# Homo sapiens EFHC1, EF-hand domain-containing protein 1 [Q5JVL4]

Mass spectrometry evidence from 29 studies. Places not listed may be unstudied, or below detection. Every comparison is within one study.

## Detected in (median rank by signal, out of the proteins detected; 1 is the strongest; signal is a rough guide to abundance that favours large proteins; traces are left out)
* sperm: rank 320 of 3300 (8 studies, middle half 230 to 430)
* nasal epithelium ALI culture: rank 450 of 4300 (1 study)
* nasal epithelium ALI culture (Homo sapiens with Severe acute respiratory syndrome coronavirus 2): rank 500 of 4300 (1 study)
* small airway: rank 680 of 2600 (1 study)
* honeycomb cyst airway: rank 870 of 3500 (1 study)
* air-liquid interface bronchial epithelial cultures (Homo sapiens with Rhinovirus C): rank 670 of 1900 (1 study)
* lung airway cells: rank 820 of 1500 (1 study)
* bronchial epithelial cells: rank 1700 of 3700 (1 study)
* iPSC-derived macrophages: rank 3000 of 9100 (1 study)
* bronchoalveolar lavage fluid: rank 2300 of 4600 (1 study)
* blastocyst: rank 3500 of 5800 (1 study)
* germinal vesicle oocytes: rank 3800 of 6000 (1 study)
* iPSC-derived midbrain progenitor cells: rank 4200 of 6700 (1 study)
* HEK293 cells: rank 4900 of 8700 (1 study)
* Merkel cell carcinoma xenograft tumor (Homo sapiens with Mus musculus): rank 6100 of 11000 (1 study)
* MCF7 cells: rank 5600 of 8900 (1 study)
* iPSC-derived cardiomyocytes: rank 7600 of 11000 (1 study)

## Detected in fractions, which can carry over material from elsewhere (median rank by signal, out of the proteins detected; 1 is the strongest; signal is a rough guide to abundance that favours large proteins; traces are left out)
* MCF-12F cells, mitochondria: rank 540 of 2100 (1 study)

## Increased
* 5 µM FRB56 vs untreated [patient-derived GNS166 glioma stem cells cultured as adherent neural stem cell cultures]: 1.6× (n=4)
* BCH-HSP-C01 vs DMSO vehicle, in AP4B1 knockout cells [retinoic acid-differentiated human SH-SY5Y neuroblastoma cells]: quantified only in KO C01 (n=6)

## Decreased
* Torin plus ATR inhibitor vs Torin alone [cultured human cells (FamC set)]: 1.3× (n=4)
* STIL vs FOXJ1-negative epithelium [laser-microdissected epithelial cells from human fallopian tube lesions and high-grade serous carcinoma]: 2.1× (n=8)
* invasive carcinoma vs FOXJ1-negative epithelium [laser-microdissected epithelial cells from human fallopian tube lesions and high-grade serous carcinoma]: 2.5× (n=6)
* large cell carcinoma vs adenocarcinoma [early-stage non-small cell lung cancer tumours]: 1.4× (n=22)
* day 18 vs day 0 of neuronal induction, 3D culture [human ReNcell neural stem cells differentiated into neurons]: 1.4× (n=2)

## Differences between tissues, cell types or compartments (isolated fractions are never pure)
* FOXJ1-positive vs FOXJ1-negative epithelium [laser-microdissected epithelial cells from human fallopian tube lesions and high-grade serous carcinoma]: 3.3× higher (n=25)
* nucleus vs whole cell input [human neural stem cells]: quantified only in whole cell input (n=4)
* nucleus vs cytosol [human neural stem cells]: quantified only in cytosol (n=4)